Serine hydroxymethyltransferase (CG3011), Drosophila melanogaster [Q9W457]

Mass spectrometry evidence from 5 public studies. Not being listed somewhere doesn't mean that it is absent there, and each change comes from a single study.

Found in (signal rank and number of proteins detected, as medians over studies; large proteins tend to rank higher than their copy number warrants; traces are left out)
- S2R+ cells — #120 of 4200 (1 study)
- whole body — #220 of 3100 (1 study)
- male accessory gland — #470 of 1500 (1 study)
- midgut — #660 of 1400 (1 study)
- female reproductive tract — #810 of 1700 (1 study)

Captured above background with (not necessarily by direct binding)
- ER BirA*G3-ER vs cytosolic V5-TurboID labeling [NeutrAvidin pull-downs of biotinylated proteins from fat body of Drosophila melanogaster larvae 0 h after wing imaginal disc ablation]: 3× (n=3)